## Trypanosoma cruzi TCDM_10376 – Uncharacterized protein

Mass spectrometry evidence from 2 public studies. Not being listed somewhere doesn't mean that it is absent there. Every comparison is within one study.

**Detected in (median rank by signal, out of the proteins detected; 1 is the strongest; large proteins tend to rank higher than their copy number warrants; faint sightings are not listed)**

cultured cells | #1700 of 3700 (1 study)

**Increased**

amastigotes vs epimastigotes, in Trypanosoma cruzi Sylvio X10 amastigotes purified from infected H9-C2 cardiomyocyte cultures vs Trypanosoma cruzi Sylvio X10 epimastigotes from axenic culture: 2.6-fold (n=4)
cell-derived trypomastigotes vs epimastigotes, in Trypanosoma cruzi Sylvio X10 cell culture-derived trypomastigotes from infected H9-C2 cardiomyocyte cultures vs Trypanosoma cruzi Sylvio X10 epimastigotes from axenic culture: 3.6-fold (n=4)